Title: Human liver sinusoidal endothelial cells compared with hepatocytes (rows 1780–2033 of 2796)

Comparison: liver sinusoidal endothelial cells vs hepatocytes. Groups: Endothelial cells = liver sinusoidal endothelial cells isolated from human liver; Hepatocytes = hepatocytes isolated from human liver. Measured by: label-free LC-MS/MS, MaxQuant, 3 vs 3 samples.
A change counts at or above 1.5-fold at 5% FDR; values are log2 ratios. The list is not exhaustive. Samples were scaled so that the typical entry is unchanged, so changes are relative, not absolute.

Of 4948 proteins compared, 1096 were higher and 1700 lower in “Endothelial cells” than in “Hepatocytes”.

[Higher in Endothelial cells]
gene,protein_name,log2_ratio,replicates_agreeing
RNH1,Ribonuclease inhibitor,+1.9,3/3
NOTCH2,Neurogenic locus notch homolog protein 2,+1.9,3/3
PTBP3,Polypyrimidine tract-binding protein 3,+1.9,3/3
GART,Trifunctional purine biosynthetic protein adenosine-3,+1.9,3/3
BCAT2,"Branched-chain-amino-acid aminotransferase, mitochondrial",+1.8,3/3
AP3S1,AP-3 complex subunit sigma-1,+1.8,3/3
CD63,CD63 antigen,+1.8,3/3
PSMD9,26S proteasome non-ATPase regulatory subunit 9,+1.8,3/3
GATAD2A,Transcriptional repressor p66-alpha,+1.8,3/3
VPS13C,Intermembrane lipid transfer protein VPS13C,+1.8,3/3
PIK3C3,Phosphatidylinositol 3-kinase catalytic subunit type 3,+1.8,3/3
FUS,RNA-binding protein FUS,+1.8,3/3
DYNC1H1,Cytoplasmic dynein 1 heavy chain 1,+1.8,3/3
GOLM1,Golgi membrane protein 1,+1.8,3/3
RBM26,RNA-binding protein 26,+1.8,3/3
DST,Dystonin,+1.8,3/3
FNDC3B,Fibronectin type III domain-containing protein 3B,+1.8,3/3
MAD1L1,Mitotic spindle assembly checkpoint protein MAD1,+1.8,3/3
MAP4,Microtubule-associated protein 4,+1.8,3/3
POLR2L,"DNA-directed RNA polymerases I, II, and III subunit RPABC5",+1.8,2/2
BABAM2,BRISC and BRCA1-A complex member 2,+1.8,3/3
KDM3B,Lysine-specific demethylase 3B,+1.8,3/3
CAPNS1,Calpain small subunit 1,+1.8,3/3
MYCBP2,E3 ubiquitin-protein ligase MYCBP2,+1.8,3/3
TRADD,Tumor necrosis factor receptor type 1-associated DEATH domain protein,+1.8,3/3
PRRC2A,Protein PRRC2A,+1.8,3/3
USP15,Ubiquitin carboxyl-terminal hydrolase 15,+1.8,3/3
GGA1,ADP-ribosylation factor-binding protein GGA1,+1.8,3/3
HGS,Hepatocyte growth factor-regulated tyrosine kinase substrate,+1.8,3/3
ZC3HC1,Zinc finger C3HC-type protein 1,+1.8,3/3
TMF1,TATA element modulatory factor,+1.8,3/3
SUGT1,Protein SGT1 homolog,+1.8,3/3
B3GALT6,"Beta-1,3-galactosyltransferase 6",+1.8,3/3
ELOB,Elongin-B,+1.8,3/3
MTA1,Metastasis-associated protein MTA1,+1.8,3/3
EXOSC8,Exosome complex component RRP43,+1.8,3/3
PIN1,Peptidyl-prolyl cis-trans isomerase NIMA-interacting 1,+1.8,3/3
DBR1,Lariat debranching enzyme,+1.8,3/3
TRIM28,Transcription intermediary factor 1-beta,+1.8,3/3
METTL3,N(6)-adenosine-methyltransferase catalytic subunit METTL3,+1.8,3/3
NF2,Merlin,+1.8,3/3
RBM12B,RNA-binding protein 12B,+1.8,3/3
TSNAX,Translin-associated protein X,+1.8,3/3
EZR,Ezrin,+1.8,3/3
DNAJC10,DnaJ homolog subfamily C member 10,+1.8,3/3
PFN2,Profilin-2,+1.8,3/3
PRNP,Major prion protein,+1.8,3/3
PDCD10,Programmed cell death protein 10,+1.8,3/3
PLD1,Phospholipase D1,+1.8,3/3
PTPA,Serine/threonine-protein phosphatase 2A activator,+1.8,3/3
DPF2,Zinc finger protein ubi-d4,+1.8,3/3
PLS3,Plastin-3,+1.8,3/3
TAOK3,Serine/threonine-protein kinase TAO3,+1.7,3/3
MFSD1,Lysosomal dipeptide transporter MFSD1,+1.7,3/3
CBX3,Chromobox protein homolog 3,+1.7,3/3
GARS1,Glycine--tRNA ligase,+1.7,3/3
TRRAP,Transformation/transcription domain associated protein,+1.7,3/3
NOL10,Nucleolar protein 10,+1.7,3/3
NAA50,N-alpha-acetyltransferase 50,+1.7,3/3
PTPN11,Tyrosine-protein phosphatase non-receptor type 11,+1.7,3/3
RRP12,RRP12-like protein,+1.7,3/3
PBDC1,Protein PBDC1,+1.7,3/3
GNL2,Nucleolar GTP-binding protein 2,+1.7,3/3
FAM120B,Constitutive coactivator of peroxisome proliferator-activated receptor gamma,+1.7,3/3
IMPA1,Inositol monophosphatase 1,+1.7,3/3
XPO7,Exportin-7,+1.7,3/3
STRAP,Serine-threonine kinase receptor-associated protein,+1.7,3/3
MPHOSPH10,U3 small nucleolar ribonucleoprotein protein MPP10,+1.7,3/3
RAI14,Ankycorbin,+1.7,3/3
ANAPC7,Anaphase-promoting complex subunit 7,+1.7,3/3
PIK3R4,Phosphoinositide 3-kinase regulatory subunit 4,+1.7,3/3
HERC2,E3 ubiquitin-protein ligase HERC2,+1.7,3/3
ILK,Scaffold protein ILK,+1.7,3/3
OTUB1,Ubiquitin thioesterase OTUB1,+1.7,3/3
GPKOW,G-patch domain and KOW motifs-containing protein,+1.7,3/3
COMMD1,COMM domain-containing protein 1,+1.7,3/3
RCCD1,RCC1 domain-containing protein 1,+1.7,3/3
DHX38,Pre-mRNA-splicing factor ATP-dependent RNA helicase PRP16,+1.7,3/3
COPS6,COP9 signalosome complex subunit 6,+1.7,3/3
CUL1,Cullin-1,+1.7,3/3
TNPO3,Transportin-3,+1.7,3/3
RBBP7,Histone-binding protein RBBP7,+1.7,3/3
DRG2,Developmentally-regulated GTP-binding protein 2,+1.7,3/3
EIF5B,Eukaryotic translation initiation factor 5B,+1.7,3/3
ZFP36L1,mRNA decay activator protein ZFP36L1,+1.7,3/3
COPS2,COP9 signalosome complex subunit 2,+1.7,3/3
COMMD9,COMM domain-containing protein 9,+1.7,3/3
DIS3L2,DIS3-like exonuclease 2,+1.7,3/3
MAP1S,Microtubule-associated protein 1S,+1.7,3/3
FHIP2A,FHF complex subunit HOOK interacting protein 2A,+1.7,3/3
SNX4,Sorting nexin-4,+1.7,3/3
PIK3C2A,Phosphatidylinositol 4-phosphate 3-kinase C2 domain-containing subunit alpha,+1.6,3/3
WDR12,Ribosome biogenesis protein WDR12,+1.6,3/3
OSGEP,tRNA N6-adenosine threonylcarbamoyltransferase,+1.6,3/3
VPS37A,Vacuolar protein sorting-associated protein 37A,+1.6,3/3
SLC17A5,Sialin,+1.6,3/3
NOL9,Polynucleotide 5'-hydroxyl-kinase NOL9,+1.6,3/3
WDR48,WD repeat-containing protein 48,+1.6,3/3
SAP130,Histone deacetylase complex subunit SAP130,+1.6,3/3
PAFAH1B1,Platelet-activating factor acetylhydrolase IB subunit beta,+1.6,3/3
WLS,Protein wntless homolog,+1.6,3/3
WASHC5,WASH complex subunit 5,+1.6,3/3
QRICH1,Transcriptional regulator QRICH1,+1.6,3/3
LARP4B,La-related protein 4B,+1.6,3/3
SKIC2,Superkiller complex protein 2,+1.6,3/3
SMARCE1,SWI/SNF-related matrix-associated actin-dependent regulator of chromatin subfamily E member 1,+1.6,3/3
YWHAB,14-3-3 protein beta/alpha,+1.6,3/3
RUVBL2,RuvB-like 2,+1.6,3/3
KDM5C,Lysine-specific demethylase 5C,+1.6,3/3
CEBPZ,CCAAT/enhancer-binding protein zeta,+1.6,3/3
OLA1,Obg-like ATPase 1,+1.6,3/3
HSPA4,Heat shock 70 kDa protein 4,+1.6,3/3
PTMA,Prothymosin alpha,+1.6,3/3
AAMP,Angio-associated migratory cell protein,+1.6,3/3
TCOF1,Treacle protein,+1.6,3/3
MRPL2,Large ribosomal subunit protein uL2m,+1.6,3/3
LYAR,Cell growth-regulating nucleolar protein,+1.6,3/3
SPG21,Maspardin,+1.6,3/3
DPYSL3,Dihydropyrimidinase-related protein 3,+1.6,3/3
MON1B,Vacuolar fusion protein MON1 homolog B,+1.6,3/3
GLRX3,Glutaredoxin-3,+1.6,3/3
MRTO4,mRNA turnover protein 4 homolog,+1.6,3/3
CTDSPL2,CTD small phosphatase-like protein 2,+1.6,3/3
CHAMP1,Chromosome alignment-maintaining phosphoprotein 1,+1.6,3/3
RAMAC,RNA guanine-N7 methyltransferase activating subunit,+1.6,3/3
ARFGAP1,ADP-ribosylation factor GTPase-activating protein 1,+1.6,3/3
PRPF31,U4/U6 small nuclear ribonucleoprotein Prp31,+1.6,3/3

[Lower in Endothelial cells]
gene,description,log2_ratio,replicates_agreeing
ABHD16A,Phosphatidylserine lipase ABHD16A,-2.6,3/3
NDUFC1,"NADH dehydrogenase [ubiquinone] 1 subunit C1, mitochondrial",-2.6,3/3
ACOT8,Acyl-coenzyme A thioesterase 8,-2.6,3/3
ATL1,Atlastin-1,-2.6,3/3
ATP5F1C,"ATP synthase F(1) complex subunit gamma, mitochondrial",-2.6,3/3
CYP20A1,Cytochrome P450 20A1,-2.6,3/3
HDAC6,Protein deacetylase HDAC6,-2.6,3/3
TMEM126A,Transmembrane protein 126A,-2.6,3/3
GGH,Gamma-glutamyl hydrolase,-2.6,3/3
MTCH1,Mitochondrial carrier homolog 1,-2.6,3/3
FUNDC2,FUN14 domain-containing protein 2,-2.6,3/3
KRTCAP2,Dolichyl-diphosphooligosaccharide--protein glycosyltransferase subunit KCP2,-2.6,3/3
COX7A2L,"Cytochrome c oxidase subunit 7A2-like, mitochondrial",-2.6,3/3
SCFD2,Sec1 family domain-containing protein 2,-2.6,3/3
PDIA5,Protein disulfide-isomerase A5,-2.6,3/3
HSPA9,"Stress-70 protein, mitochondrial",-2.5,3/3
ANXA4,Annexin A4,-2.5,3/3
TMEM19,Transmembrane protein 19,-2.5,3/3
ALDOC,Fructose-bisphosphate aldolase C,-2.5,3/3
SCRN2,Secernin-2,-2.5,3/3
NCALD,Neurocalcin-delta,-2.5,2/2
FKBP8,Peptidyl-prolyl cis-trans isomerase FKBP8,-2.5,3/3
POFUT1,GDP-fucose protein O-fucosyltransferase 1,-2.5,3/3
TRIM14,Tripartite motif-containing protein 14,-2.5,3/3
NARS2,Asparaginyl-tRNA synthetase,-2.5,3/3
FHIP1B,FHF complex subunit HOOK-interacting protein 1B,-2.5,3/3
COA3,"Cytochrome c oxidase assembly factor 3 homolog, mitochondrial",-2.5,3/3
ACO2,"Aconitate hydratase, mitochondrial",-2.5,3/3
CRLS1,Cardiolipin synthase (CMP-forming),-2.5,3/3
ANO10,Anoctamin-10,-2.5,3/3
TMEM11,"Transmembrane protein 11, mitochondrial",-2.5,3/3
ATP1B1,Sodium/potassium-transporting ATPase subunit beta-1,-2.5,3/3
COX17,Cytochrome c oxidase copper chaperone,-2.5,2/2
MT-CO1,Cytochrome c oxidase subunit 1,-2.5,3/3
FICD,Protein adenylyltransferase FICD,-2.5,3/3
STIM1,Stromal interaction molecule 1,-2.5,3/3
PLPP6,Polyisoprenoid diphosphate/phosphate phosphohydrolase PLPP6,-2.5,3/3
MTDH,Protein LYRIC,-2.5,3/3
ODR4,Protein odr-4 homolog,-2.5,3/3
TIMM13,Mitochondrial import inner membrane translocase subunit Tim13,-2.5,3/3
CCDC51,Mitochondrial potassium channel,-2.5,3/3
PHB2,Prohibitin-2,-2.5,3/3
GPHN,Gephyrin,-2.5,3/3
TMEM192,Transmembrane protein 192,-2.5,2/2
UQCRB,Cytochrome b-c1 complex subunit 7,-2.5,3/3
MT-ND4L,NADH-ubiquinone oxidoreductase chain 4L,-2.5,3/3
P4HB,Protein disulfide-isomerase,-2.5,3/3
MLF2,Myeloid leukemia factor 2,-2.5,3/3
DCAKD,Dephospho-CoA kinase domain-containing protein,-2.5,3/3
RPLP1,Large ribosomal subunit protein P1,-2.4,3/3
PRKAA1,5'-AMP-activated protein kinase catalytic subunit alpha-1,-2.4,3/3
HYOU1,Hypoxia up-regulated protein 1,-2.4,3/3
PIGQ,Phosphatidylinositol N-acetylglucosaminyltransferase subunit Q,-2.4,3/3
COX18,"Cytochrome c oxidase assembly protein COX18, mitochondrial",-2.4,2/2
TXN2,"Thioredoxin, mitochondrial",-2.4,3/3
LAP3,Cytosol aminopeptidase,-2.4,3/3
ERP44,Endoplasmic reticulum resident protein 44,-2.4,3/3
ATAD1,Outer mitochondrial transmembrane helix translocase,-2.4,3/3
USP30,Ubiquitin carboxyl-terminal hydrolase 30,-2.4,2/2
LARS1,"Leucine--tRNA ligase, cytoplasmic",-2.4,3/3
GFER,FAD-linked sulfhydryl oxidase ALR,-2.4,2/2
HTATIP2,Protein HTATIP2,-2.4,3/3
MIX23,Protein MIX23,-2.4,3/3
TIMM10B,Mitochondrial import inner membrane translocase subunit Tim10 B,-2.4,3/3
NDUFB5,"NADH dehydrogenase [ubiquinone] 1 beta subcomplex subunit 5, mitochondrial",-2.4,3/3
TLE1/TLE4,Transducin-like enhancer protein 1,-2.4,2/2
AGO3,Protein argonaute-3,-2.4,3/3
DOLPP1,Dolichyldiphosphatase 1,-2.4,3/3
NDUFAF1,"Complex I intermediate-associated protein 30, mitochondrial",-2.4,2/2
MGST3,"Glutathione S-transferase 3, mitochondrial",-2.4,3/3
MSMO1,Methylsterol monooxygenase 1,-2.4,3/3
ACSS2,"Acetyl-coenzyme A synthetase, cytoplasmic",-2.4,3/3
MT-ND4,NADH-ubiquinone oxidoreductase chain 4,-2.4,3/3
CYC1,"Cytochrome c1, heme protein, mitochondrial",-2.4,3/3
RXRA,Retinoic acid receptor RXR-alpha,-2.4,3/3
SUMF2,Inactive C-alpha-formylglycine-generating enzyme 2,-2.4,3/3
NDUFA9,"NADH dehydrogenase [ubiquinone] 1 alpha subcomplex subunit 9, mitochondrial",-2.4,3/3
TMCO1,Calcium load-activated calcium channel,-2.4,3/3
KIF13B,Kinesin-like protein KIF13B,-2.4,3/3
NDUFA8,NADH dehydrogenase [ubiquinone] 1 alpha subcomplex subunit 8,-2.4,3/3
CCDC90B,"Coiled-coil domain-containing protein 90B, mitochondrial",-2.4,3/3
PCYT2,Ethanolamine-phosphate cytidylyltransferase,-2.4,3/3
PTPRF,Receptor-type tyrosine-protein phosphatase F,-2.4,3/3
TLR3,Toll-like receptor 3,-2.4,3/3
SIL1,Nucleotide exchange factor SIL1,-2.4,3/3
MT-CO2,Cytochrome c oxidase subunit 2,-2.4,3/3
ALG13,UDP-N-acetylglucosamine transferase subunit ALG13,-2.4,3/3
TBL2,Transducin beta-like protein 2,-2.4,3/3
TFAM,"Transcription factor A, mitochondrial",-2.4,3/3
RNF185,E3 ubiquitin-protein ligase RNF185,-2.4,3/3
WDR91,WD repeat-containing protein 91,-2.4,3/3
ADK,Adenosine kinase,-2.4,3/3
MT-ND2,NADH-ubiquinone oxidoreductase chain 2,-2.4,3/3
DCAF1,DDB1- and CUL4-associated factor 1,-2.4,3/3
DHCR7,7-dehydrocholesterol reductase,-2.4,3/3
PPOX,Protoporphyrinogen oxidase,-2.4,3/3
PMPCA,Mitochondrial-processing peptidase subunit alpha,-2.3,3/3
CASK,Peripheral plasma membrane protein CASK,-2.3,3/3
COX20,"Cytochrome c oxidase assembly protein COX20, mitochondrial",-2.3,3/3
NDUFB6,NADH dehydrogenase [ubiquinone] 1 beta subcomplex subunit 6,-2.3,3/3
PEX3,Peroxisomal biogenesis factor 3,-2.3,3/3
ORMDL3,ORM1-like protein 3,-2.3,3/3
CMAS,N-acylneuraminate cytidylyltransferase,-2.3,3/3
PERP,p53 apoptosis effector related to PMP-22,-2.3,3/3
CYP51A1,Lanosterol 14-alpha demethylase,-2.3,3/3
INSIG2,Insulin-induced gene 2 protein,-2.3,3/3
MT-CYB,Cytochrome b,-2.3,3/3
AMFR,E3 ubiquitin-protein ligase AMFR,-2.3,3/3
RDH14,Retinol dehydrogenase 14,-2.3,3/3
VAPB,Vesicle-associated membrane protein-associated protein B/C,-2.3,3/3
MESD,LRP chaperone MESD,-2.3,3/3
PHB1,Prohibitin 1,-2.3,3/3
LDAH,Lipid droplet-associated hydrolase,-2.3,3/3
MFSD9,Major facilitator superfamily domain-containing protein 9,-2.3,3/3
PRXL2A,Peroxiredoxin-like 2A,-2.3,3/3
MTRES1,Mitochondrial transcription rescue factor 1,-2.3,3/3
MPDU1,Mannose-P-dolichol utilization defect 1 protein,-2.3,3/3
RRBP1,Ribosome-binding protein 1,-2.3,3/3
PEX5,Peroxisomal targeting signal 1 receptor,-2.3,3/3
SELENOK,Selenoprotein K,-2.3,3/3
CLPTM1L,Lipid scramblase CLPTM1L,-2.3,3/3
ACP2,Lysosomal acid phosphatase,-2.3,3/3
NDUFB1,NADH dehydrogenase [ubiquinone] 1 beta subcomplex subunit 1,-2.3,3/3
PRDX4,Peroxiredoxin-4,-2.3,3/3
EI24,Etoposide-induced protein 2.4 homolog,-2.3,3/3
NDUFS3,"NADH dehydrogenase [ubiquinone] iron-sulfur protein 3, mitochondrial",-2.3,3/3
PDHX,"Pyruvate dehydrogenase protein X component, mitochondrial",-2.3,3/3